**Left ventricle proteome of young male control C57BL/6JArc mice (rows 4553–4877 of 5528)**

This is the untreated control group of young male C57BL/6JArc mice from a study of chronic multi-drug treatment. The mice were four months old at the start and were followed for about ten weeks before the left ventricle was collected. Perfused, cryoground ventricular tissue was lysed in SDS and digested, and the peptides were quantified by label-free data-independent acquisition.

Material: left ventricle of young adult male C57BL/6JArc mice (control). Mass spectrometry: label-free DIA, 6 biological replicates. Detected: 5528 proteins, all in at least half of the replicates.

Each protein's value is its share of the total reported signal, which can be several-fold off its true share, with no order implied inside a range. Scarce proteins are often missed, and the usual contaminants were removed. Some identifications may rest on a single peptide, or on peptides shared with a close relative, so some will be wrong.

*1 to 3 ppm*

| gene | protein name |
| --- | --- |
| Agap3 | Arf-GAP with GTPase, ANK repeat and PH domain-containing protein 3 |
| Ago1 | Protein argonaute-1 |
| Aida | Axin interactor, dorsalization-associated protein |
| Akr1c6 | Estradiol 17 beta-dehydrogenase 5 |
| Alg9 | Alpha-1,2-mannosyltransferase ALG9 |
| Alkbh6 | Probable RNA/DNA demethylase ALKBH6 |
| Alox12 | Polyunsaturated fatty acid lipoxygenase ALOX12 |
| Angel2 | Protein angel homolog 2 |
| Ankzf1 | tRNA endonuclease ANKZF1 |
| Aox2 | Aldehyde oxidase 2 |
| Ap3s1 | AP-3 complex subunit sigma-1 |
| Apob | Apolipoprotein B-100 |
| Arfgef1 | Brefeldin A-inhibited guanine nucleotide-exchange protein 1 |
| Arhgap27 | Rho GTPase-activating protein 27 |
| Arid1b | AT-rich interactive domain-containing protein 1B |
| Ark2n | Protein ARK2N |
| Atp11c | Phospholipid-transporting ATPase 11C |
| Atp12a | Potassium-transporting ATPase alpha chain 2 |
| Aup1 | Lipid droplet-regulating VLDL assembly factor AUP1 |
| Aven | Cell death regulator Aven |
| Bbx | HMG box transcription factor BBX |
| Bcas2 | Pre-mRNA-splicing factor SPF27 |
| Bnip2 | BCL2/adenovirus E1B 19 kDa protein-interacting protein 2 |
| Bri3 | Membrane protein BRI3 |
| C1qc | Complement C1q subcomponent subunit C |
| Carns1 | Carnosine synthase 1 |
| Cbl | E3 ubiquitin-protein ligase CBL |
| Ccdc134 | Coiled-coil domain-containing protein 134 |
| Ccdc190 | Coiled-coil domain-containing protein 190 |
| Ccdc50 | Coiled-coil domain-containing protein 50 |
| Cd82 | CD82 antigen |
| Cd99 | CD99 antigen |
| Cdc42se2 | CDC42 small effector protein 2 |
| Cdhr2 | Cadherin-related family member 2 |
| Cdk11b | Cyclin-dependent kinase 11B |
| Cers2 | Ceramide synthase 2 |
| Cggbp1 | CGG triplet repeat-binding protein 1 |
| Chac2 | Putative glutathione-specific gamma-glutamylcyclotransferase 2 |
| Chm | Rab proteins geranylgeranyltransferase component A 1 |
| Clcn7 | H(+)/Cl(-) exchange transporter 7 |
| Cldn5 | Claudin-5 |
| Cnot7 | CCR4-NOT transcription complex subunit 7 |
| Cnot9 | CCR4-NOT transcription complex subunit 9 |
| Cog1 | Conserved oligomeric Golgi complex subunit 1 |
| Cog3 | Conserved oligomeric Golgi complex subunit 3 |
| Cog8 | Conserved oligomeric Golgi complex subunit 8 |
| Col5a2 | Collagen alpha-2(V) chain |
| Commd8 | COMM domain-containing protein 8 |
| Coro2b | Coronin-2B |
| Creld2 | Protein disulfide isomerase Creld2 |
| Crnkl1 | Crooked neck-like protein 1 |
| Crp | C-reactive protein |
| Crtc3 | CREB-regulated transcription coactivator 3 |
| Crybg3 | Beta/gamma crystallin domain-containing protein 3 |
| Cryzl2 | Quinone oxidoreductase-like protein 2 |
| Ctnnbip1 | Beta-catenin-interacting protein 1 |
| Ctnnbl1 | Beta-catenin-like protein 1 |
| Ctps2 | CTP synthase 2 |
| Cyb5d2 | Neuferricin |
| Cybc1 | Cytochrome b-245 chaperone 1 |
| Cyp2d26 | Cytochrome P450 2D26 |
| Dab2ip | Disabled homolog 2-interacting protein |
| Ddx46 | Probable ATP-dependent RNA helicase DDX46 |
| Ddx50 | ATP-dependent RNA helicase DDX50 |
| Dera | Deoxyribose-phosphate aldolase |
| Derpc | Decreased expression in renal and prostate cancer protein |
| Dgke | Diacylglycerol kinase epsilon |
| Dhrs3 | Short-chain dehydrogenase/reductase 3 |
| Dnajc10 | DnaJ homolog subfamily C member 10 |
| Dnajc2 | DnaJ homolog subfamily C member 2 |
| Dnajc24 | DnaJ homolog subfamily C member 24 |
| Dok7 | Protein Dok-7 |
| Dpp7 | Dipeptidyl peptidase 2 |
| Dpy19l1 | Protein C-mannosyl-transferase DPY19L1 |
| Ecscr | Endothelial cell-specific chemotaxis regulator |
| Ehd3 | EH domain-containing protein 3 |
| Eif2d | Eukaryotic translation initiation factor 2D |
| Elp4 | Elongator complex protein 4 |
| Epb41l1 | Band 4.1-like protein 1 |
| Erbin | Erbin |
| Erg | Transcriptional regulator ERG |
| Erlec1 | Endoplasmic reticulum lectin 1 |
| Evpl | Envoplakin |
| Exoc6 | Exocyst complex component 6 |
| Exosc6 | Exosome complex component MTR3 |
| F3 | Tissue factor |
| Far1 | Fatty acyl-CoA reductase 1 |
| Fcsk | L-fucose kinase |
| Fez2 | Fasciculation and elongation protein zeta-2 |
| Fhip1b | FHF complex subunit HOOK-interacting protein 1B |
| Fip1l1 | Pre-mRNA 3'-end-processing factor FIP1 |
| Fkbp10 | Peptidyl-prolyl cis-trans isomerase FKBP10 |
| Fto | Alpha-ketoglutarate-dependent dioxygenase FTO |
| Gabpa | GA-binding protein alpha chain |
| Galnt1 | Polypeptide N-acetylgalactosaminyltransferase 1 |
| Gba2 | Non-lysosomal glucosylceramidase |
| Gfpt2 | Glutamine--fructose-6-phosphate aminotransferase [isomerizing] 2 |
| Gid8 | Glucose-induced degradation protein 8 homolog |
| Gigyf2 | GRB10-interacting GYF protein 2 |
| Glmp | Glycosylated lysosomal membrane protein |
| Gltp | Glycolipid transfer protein |
| Gnpnat1 | Glucosamine 6-phosphate N-acetyltransferase |
| Golga7 | Golgin subfamily A member 7 |
| Golph3 | Golgi phosphoprotein 3 |
| Golt1b | Vesicle transport protein GOT1B |
| Gosr2 | Golgi SNAP receptor complex member 2 |
| Gramd4 | GRAM domain-containing protein 4 |
| Grwd1 | Glutamate-rich WD repeat-containing protein 1 |
| Gtf2f2 | General transcription factor IIF subunit 2 |
| Gtf3c5 | General transcription factor 3C polypeptide 5 |
| Hacl1 | 2-hydroxyacyl-CoA lyase 1 |
| Hgd | Homogentisate 1,2-dioxygenase |
| Hgfac | Hepatocyte growth factor activator serine protease |
| Hip1r | Huntingtin-interacting protein 1-related protein |
| Htra1 | Serine protease HTRA1 |
| Ift70a1 | Intraflagellar transport protein 70A1 |
| Igfals | Insulin-like growth factor-binding protein complex acid labile subunit |
| Igfbp1 | Insulin-like growth factor-binding protein 1 |
| Il6st | Interleukin-6 receptor subunit beta |
| Inpp4a | Inositol polyphosphate-4-phosphatase type I A |
| Iqsec1 | IQ motif and SEC7 domain-containing protein 1 |
| Itgb3 | Integrin beta-3 |
| Kcnj8 | ATP-sensitive inward rectifier potassium channel 8 |
| Kct2 | Keratinocyte-associated transmembrane protein 2 |
| Kiaa2013 | Uncharacterized protein KIAA2013 |
| Kif21a | Kinesin-like protein KIF21A |
| Klhl9 | Kelch-like protein 9 |
| Larp4 | La-related protein 4 |
| Lcat | Phosphatidylcholine-sterol acyltransferase |
| Lifr | Leukemia inhibitory factor receptor |
| Lmod1 | Leiomodin-1 |
| Lrsam1 | E3 ubiquitin-protein ligase LRSAM1 |
| Lsmem1 | Leucine-rich single-pass membrane protein 1 |
| Luzp1 | Leucine zipper protein 1 |
| Lyve1 | Lymphatic vessel endothelial hyaluronic acid receptor 1 |
| Mad1l1 | Mitotic spindle assembly checkpoint protein MAD1 |
| Mad2l1bp | MAD2L1-binding protein |
| Maea | E3 ubiquitin-protein transferase MAEA |
| Mafg | Transcription factor MafG |
| Map1a | Microtubule-associated protein 1A |
| Map4k5 | Mitogen-activated protein kinase kinase kinase kinase 5 |
| Mapkapk3 | MAP kinase-activated protein kinase 3 |
| Marchf6 | E3 ubiquitin-protein ligase MARCHF6 |
| Matn2 | Matrilin-2 |
| Mcf2l | Guanine nucleotide exchange factor DBS |
| Mef2d | Myocyte-specific enhancer factor 2D |
| Micall1 | MICAL-like protein 1 |
| Micu1 | Calcium uptake protein 1, mitochondrial |
| Mlkl | Mixed lineage kinase domain-like protein |
| Mpp7 | MAGUK p55 subfamily member 7 |
| Mprip | Myosin phosphatase Rho-interacting protein |
| Mrc2 | C-type mannose receptor 2 |
| Mt1 | Metallothionein-1 |
| Mthfd2l | Bifunctional methylenetetrahydrofolate dehydrogenase/cyclohydrolase 2, mitochondrial |
| Mtmr1 | Phosphatidylinositol-3-phosphate phosphatase MTMR1 |
| Mvb12a | Multivesicular body subunit 12A |
| Mvb12b | Multivesicular body subunit 12B |
| Myo1e | Unconventional myosin-Ie |
| Myo5b | Unconventional myosin-Vb |
| Nagpa | N-acetylglucosamine-1-phosphodiester alpha-N-acetylglucosaminidase |
| Ncbp3 | Nuclear cap-binding protein subunit 3 |
| Nck2 | Cytoplasmic protein NCK2 |
| Neurl2 | Neuralized-like protein 2 |
| Nfic | Nuclear factor 1 C-type |
| Nfkb2 | Nuclear factor NF-kappa-B p100 subunit |
| Nfkbia | NF-kappa-B inhibitor alpha |
| Nhlrc1 | E3 ubiquitin-protein ligase NHLRC1 |
| Nhp2 | H/ACA ribonucleoprotein complex subunit 2 |
| Nolc1 | Nucleolar and coiled-body phosphoprotein 1 |
| Npvf | Pro-FMRFamide-related neuropeptide VF |
| Nras | GTPase NRas |
| Nt5m | 5'(3')-deoxyribonucleotidase, mitochondrial |
| Nubp1 | Cytosolic Fe-S cluster assembly factor NUBP1 |
| Nup160 | Nuclear pore complex protein Nup160 |
| Nup43 | Nucleoporin Nup43 |
| Or1m1 | Olfactory receptor 1M1 |
| Ormdl1 | ORM1-like protein 1 |
| Oxld1 | Oxidoreductase-like domain-containing protein 1 |
| P04940 | Ig kappa chain V-VI region NQ2-17.4.1 |
| Paox | Peroxisomal N(1)-acetyl-spermine/spermidine oxidase |
| Paqr4 | Progestin and adipoQ receptor family member 4 |
| Paqr9 | Membrane progesterone receptor epsilon |
| Parp10 | Protein mono-ADP-ribosyltransferase PARP10 |
| Pbld2 | Phenazine biosynthesis-like domain-containing protein 2 |
| Pcbd1 | Pterin-4-alpha-carbinolamine dehydratase |
| Pcmtd2 | Protein-L-isoaspartate O-methyltransferase domain-containing protein 2 |
| Pcnt | Pericentrin |
| Pcolce | Procollagen C-endopeptidase enhancer 1 |
| Pdcd4 | Programmed cell death protein 4 |
| Pdss1 | All trans-polyprenyl-diphosphate synthase PDSS1 |
| Pef1 | Peflin |
| Pelp1 | Proline-, glutamic acid- and leucine-rich protein 1 |
| Pex1 | Peroxisomal ATPase PEX1 |
| Pex26 | Peroxisome assembly protein 26 |
| Phactr4 | Phosphatase and actin regulator 4 |
| Phaf1 | Phagosome assembly factor 1 |
| Phgdh | D-3-phosphoglycerate dehydrogenase |
| Pip4k2a | Phosphatidylinositol 5-phosphate 4-kinase type-2 alpha |
| Pip5k1c | Phosphatidylinositol 4-phosphate 5-kinase type-1 gamma |
| Plek | Pleckstrin |
| Plekhf2 | Pleckstrin homology domain-containing family F member 2 |
| Plpp6 | Polyisoprenoid diphosphate/phosphate phosphohydrolase PLPP6 |
| Plpp7 | Inactive phospholipid phosphatase 7 |
| Plrg1 | Pleiotropic regulator 1 |
| Plscr1 | Phospholipid scramblase 1 |
| Plxdc2 | Plexin domain-containing protein 2 |
| Ppm1l | Protein phosphatase 1L |
| Ppp1r18 | Phostensin |
| Prkag2 | 5'-AMP-activated protein kinase subunit gamma-2 |
| Ptdss1 | Phosphatidylserine synthase 1 |
| Ptpn2 | Tyrosine-protein phosphatase non-receptor type 2 |
| Ptpn3 | Tyrosine-protein phosphatase non-receptor type 3 |
| Ptprg | Receptor-type tyrosine-protein phosphatase gamma |
| Q8C0X8 | Sperm motility kinase X |
| Q8R3Y5 | Uncharacterized protein C19orf47 homolog |
| Q9CWU4 | UPF0690 protein C1orf52 homolog |
| R3hdm2 | R3H domain-containing protein 2 |
| Rab28 | Ras-related protein Rab-28 |
| Rab2b | Ras-related protein Rab-2B |
| Rab3d | Ras-related protein Rab-3D |
| Ralgapa1 | Ral GTPase-activating protein subunit alpha-1 |
| Rap2b | Ras-related protein Rap-2b |
| Rasgef1c | Ras-GEF domain-containing family member 1C |
| Rbm42 | RNA-binding protein 42 |
| Rbm5 | RNA-binding protein 5 |
| Rbp7 | Retinoid-binding protein 7 |
| Reep1 | Receptor expression-enhancing protein 1 |
| Rel | Proto-oncogene c-Rel |
| Reps1 | RalBP1-associated Eps domain-containing protein 1 |
| Rfesd | Rieske domain-containing protein |
| Rflnb | Refilin-B |
| Riok3 | Serine/threonine-protein kinase RIO3 |
| Rit1 | GTP-binding protein Rit1 |
| Rnf207 | RING finger protein 207 |
| Rnf213 | E3 ubiquitin-protein ligase RNF213 |
| Rpa3 | Replication protein A 14 kDa subunit |
| Rrm1 | Ribonucleoside-diphosphate reductase large subunit |
| Rtf1 | RNA polymerase-associated protein RTF1 homolog |
| S100a9 | Protein S100-A9 |
| Saa4 | Serum amyloid A-4 protein |
| Scn4b | Sodium channel regulatory subunit beta-4 |
| Scpep1 | Retinoid-inducible serine carboxypeptidase |
| Sec14l2 | SEC14-like protein 2 |
| Selenoh | Selenoprotein H |
| Serinc1 | Serine incorporator 1 |
| Setd6 | N-lysine methyltransferase SETD6 |
| Sfxn4 | Sideroflexin-4 |
| Sgce | Epsilon-sarcoglycan |
| Shoc2 | Leucine-rich repeat protein SHOC-2 |
| Shroom4 | Protein Shroom4 |
| Sike1 | Suppressor of IKBKE 1 |
| Slc25a44 | Solute carrier family 25 member 44 |
| Slc2a1 | Solute carrier family 2, facilitated glucose transporter member 1 |
| Slc38a2 | Sodium-coupled neutral amino acid symporter 2 |
| Slc43a3 | Equilibrative nucleobase transporter 1 |
| Slc6a2 | Sodium-dependent noradrenaline transporter |
| Slc9a6 | Sodium/hydrogen exchanger 6 |
| Sltm | SAFB-like transcription modulator |
| Smad1 | Mothers against decapentaplegic homolog 1 |
| Smap | Small acidic protein |
| Smarca2 | SWI/SNF-related matrix-associated actin-dependent regulator of chromatin subfamily A member 2 |
| Smarce1 | SWI/SNF-related matrix-associated actin-dependent regulator of chromatin subfamily E member 1 |
| Smndc1 | Survival of motor neuron-related-splicing factor 30 |
| Smpd4 | Sphingomyelin phosphodiesterase 4 |
| Snap91 | Clathrin coat assembly protein AP180 |
| Sntb1 | Beta-1-syntrophin |
| Srpk1 | SRSF protein kinase 1 |
| Srpk3 | SRSF protein kinase 3 |
| Ssu72 | RNA polymerase II subunit A C-terminal domain phosphatase SSU72 |
| Stambp | STAM-binding protein |
| Strip1 | Striatin-interacting protein 1 |
| Stx18 | Syntaxin-18 |
| Syn2 | Synapsin-2 |
| Syvn1 | E3 ubiquitin-protein ligase synoviolin |
| Taok3 | Serine/threonine-protein kinase TAO3 |
| Tapbpl | Tapasin-related protein |
| Tbc1d13 | TBC1 domain family member 13 |
| Tbc1d17 | TBC1 domain family member 17 |
| Tbk1 | Serine/threonine-protein kinase TBK1 |
| Tdrd3 | Tudor domain-containing protein 3 |
| Tdrp | Testis development-related protein |
| Tfcp2 | Alpha-globin transcription factor CP2 |
| Tfip11 | Tuftelin-interacting protein 11 |
| Tgfbr3 | Transforming growth factor beta receptor type 3 |
| Tgoln1 | Trans-Golgi network integral membrane protein 1 |
| Timp3 | Metalloproteinase inhibitor 3 |
| Tomm6 | Mitochondrial import receptor subunit TOM6 homolog |
| Top3b | DNA topoisomerase 3-beta-1 |
| Tp53bp1 | TP53-binding protein 1 |
| Tpcn1 | Two pore calcium channel protein 1 |
| Trir | Telomerase RNA component interacting RNase |
| Tti2 | TELO2-interacting protein 2 |
| Tubgcp2 | Gamma-tubulin complex component 2 |
| Tubgcp3 | Gamma-tubulin complex component 3 |
| Tut7 | Terminal uridylyltransferase 7 |
| Ugdh | UDP-glucose 6-dehydrogenase |
| Usp39 | Ubiquitin carboxyl-terminal hydrolase 39 |
| Usp8 | Ubiquitin carboxyl-terminal hydrolase 8 |
| Vcam1 | Vascular cell adhesion protein 1 |
| Vps50 | Syndetin |
| Vps51 | Vacuolar protein sorting-associated protein 51 homolog |
| Vps53 | Vacuolar protein sorting-associated protein 53 homolog |
| Vti1a | Vesicle transport through interaction with t-SNAREs homolog 1A |
| Washc1 | WASH complex subunit 1 |
| Washc5 | WASH complex subunit 5 |
| Wdr44 | WD repeat-containing protein 44 |
| Wdr82 | WD repeat-containing protein 82 |
| Wdr91 | WD repeat-containing protein 91 |
| Wipf1 | WAS/WASL-interacting protein family member 1 |
| Wwp2 | NEDD4-like E3 ubiquitin-protein ligase WWP2 |
| Xpo4 | Exportin-4 |
| Xrcc4 | DNA repair protein XRCC4 |
| Ypel5 | Protein yippee-like 5 |
| Ythdf1 | YTH domain-containing family protein 1 |
| Zc3hc1 | Zinc finger C3HC-type protein 1 |
| Zdhhc17 | Palmitoyltransferase ZDHHC17 |
| Zdhhc5 | Palmitoyltransferase ZDHHC5 |
| Zfand2b | AN1-type zinc finger protein 2B |
| Znf22 | Zinc finger protein 22 |
| Znf428 | Zinc finger protein 428 |
| Znf706 | Zinc finger protein 706 |
| Znrd2 | Protein ZNRD2 |
| Zranb2 | Zinc finger Ran-binding domain-containing protein 2 |
| Zw10 | Centromere/kinetochore protein zw10 homolog |
| Zzef1 | Zinc finger ZZ-type and EF-hand domain-containing protein 1 |